## Metabolites and lipids in liver of sedentary adult male F344 rats, reversed-phase positive-mode LC-MS

Adult male Fischer 344 rats, six months old at the start, were kept as sedentary controls alongside an eight-week endurance treadmill training programme, spending sessions five days a week on a stationary treadmill. Their livers were powdered, extracted and analysed by untargeted reversed-phase liquid chromatography with positive-mode electrospray mass spectrometry. This method readily detects glycerophospholipids, acylcarnitines, diacylglycerols and many small polar metabolites.

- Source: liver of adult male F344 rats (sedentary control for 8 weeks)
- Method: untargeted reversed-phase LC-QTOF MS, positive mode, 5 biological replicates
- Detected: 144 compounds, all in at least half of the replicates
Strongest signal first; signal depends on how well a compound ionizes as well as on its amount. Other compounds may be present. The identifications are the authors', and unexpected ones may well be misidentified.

PC 34:1; LPC 16:0; PC 40:6; LPC 20:4; PC 38:6; CAR 18:1; DG 34:2; PC 36:2.
LPC 18:1; CAR 16:0; CAR 18:0; DG 36:3; Glycocholic acid; LPC 18:2; DG 34:1; PC 34:4.
CAR 2:0; PC 34:2; PC 32:0; Glycerophosphocholine; PC 36:4; LPC 20:3; PC 32:2; CAR 14:0.
CAR 16:1; Nicotinamide; PC 32:1; SM 42:2;O2; MG 18:1; CAR 4:0; PC 35:2; LPC 17:0.
PC 36:3; Valine; PC 34:3; Hypoxanthine; SM 34:2;O2; SM 42:1;O2; Deoxyguanosine; CAR 3:0.
DG 18:1_18:1; CAR 14:1; Choline; SM 40:1;O2; Sphinganine (C16); PC 28:0; CAR 12:0; LPC 16:1.
CAR 16:2; Pyroglutamic acid; MG 16:0; Cholesterol; PC 33:2; SM 36:1;O2; CAR 5:0; Inosine.
LPC 20:0; Proline; PC 40:8; CAR 14:2; LPE 18:0; LPC 15:0; SM 32:1;O2; CAR 16:3.
Glycochenodeoxycholic acid; Guanine; LPC 14:0; DG 32:1; CAR 20:0; CAR 18:2; CAR 5:0;OH; DG 32:0.
Pantothenic acid; CAR 10:0; 5'-Methylthioadenosine; Tryptophan; CAR 12:1; CAR 4:0;OH; Uracil; Leucine.
CAR 6:0; LPE 18:2; SM 36:2;O2; CAR 8:0; Sphingosine 1-phosphate; Glucose; PC 35:3; Uric acid.
gamma-Glutamylleucine; Urobilin; PC 30:0; Creatine; Sphinganine; GMP; Glutamine; Isoleucine.
alpha-Tocopherol; Spermidine; Phe-Trp; Citric acid; Ile-Pro or Leu-Pro; FA 18:2; N-Lauroylglycine; Spermine.
CAR 10:1; FA 12:0;NH2; Serotonin; Methionine; CAR 8:0;OH; Pro-Phe; CAR 8:1; Aminobutyric acid.
CAR 10:0;OH; Dimethylglycine; Cytidine; Suberic acid; Indole-3-propionic acid; Glu-Phe; CAR 11:0; gamma-Glutamyltyrosine.
Bilirubin; Phenylalanine; Kynurenine; Leucine or Isoleucine; Sphingosine: seen in 4 of 5; 1-Methyluric acid; Mesobilirubinogen; gamma-Glutamylisoleucine.
CAR 5:1; N-Acetylleucine; N2,N2-Dimethylguanosine; 5-Hydroxytryptophan; CAR 9:0; Indoleacetic acid; 2-Aminocaprylic acid; N-Acetyllysine.
SM 35:1;O2; Thyroxine; Hippuric acid; Ile-Val; Ser-Leu; Ala-Leu; Ile-Ile; gamma-Glutamylmethionine.

Phosphatidylcholines such as PC 34:1 and PC 40:6 lead the list, together with lysophosphatidylcholines and long-chain acylcarnitines. Diacylglycerols and the conjugated bile acid glycocholic acid are also among the stronger signals, as expected for hepatic lipid and bile metabolism. Because response varies strongly between compound classes, comparisons across different molecules are only approximate.